PE 42:6

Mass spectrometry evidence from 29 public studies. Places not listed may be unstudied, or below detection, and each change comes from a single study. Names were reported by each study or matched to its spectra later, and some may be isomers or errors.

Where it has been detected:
- liver (Mus musculus)	6 studies
- retina (Mus musculus)	3 studies
- Huh-7 Lok cells (Homo sapiens)	2 studies
- Hep3B cells (Homo sapiens)	2 studies
- skeletal muscle (Mus musculus)	2 studies
- kidney (Mus musculus)	2 studies
- blood plasma (Homo sapiens)	1 study
- Huh7 cells (Homo sapiens)	1 study
- prostate (Homo sapiens)	1 study
- 22Rv1 cells (Homo sapiens)	1 study
- hepatocytes (Homo sapiens)	1 study
- frontal cortex (Homo sapiens)	1 study
- adrenal gland (Mus musculus)	1 study
- brown adipose tissue (Mus musculus)	1 study
- eye (Mus musculus)	1 study
- small intestine (Mus musculus)	1 study
- sciatic nerve (Mus musculus)	1 study
- blood plasma (Mus musculus)	1 study
- macrophages (Mus musculus)	1 study
- epididymal adipose tissue (Mus musculus)	1 study
- cerebral cortex (Mus musculus)	1 study
- entorhinal cortex (Mus musculus)	1 study
- primary visual cortex (Mus musculus)	1 study
- brain (Mus musculus)	1 study
- spinal cord (Mus musculus)	1 study
- heart (Mus musculus)	1 study
- mPDAC1 cells (Mus musculus)	1 study
- pancreatic cancer cells (Mus musculus)	1 study
- cultured cells (Trypanosoma brucei brucei)	1 study

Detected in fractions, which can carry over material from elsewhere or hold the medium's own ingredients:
- corpus luteum, lipid droplets (Bos taurus)	1 study
- frontal cortex, extracellular vesicles (Homo sapiens)	1 study
- skeletal muscle, mitochondria (Mus musculus)	1 study

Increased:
- KrasG12D; Trp53-null mouse pancreatic ductal adenocarcinoma cells (mPDAC1) cultured in TIFM | lipid-depleted vs lipid-replete serum, in TIFM | 2.3x (n=3)

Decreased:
- heart of 75-day-old mice | high fat diet vs control diet, in CHCHD10 S55L heterozygous mice | 2.7x (n=8)
- cultured primary human hepatocytes | fatty acid-enriched medium vs untreated | 2.4x (n=4)
- liver of male C57BL/6J mice | aged (112 weeks) vs young (8 weeks) | 1.6x (n=5)
- mouse pancreatic ductal adenocarcinoma mPDAC1 cells cultured in tumor interstitial fluid medium (TIFM) | alpha-eleostearic acid (50 uM, 24 h) vs vehicle, in TIFM | 1.7x (n=3)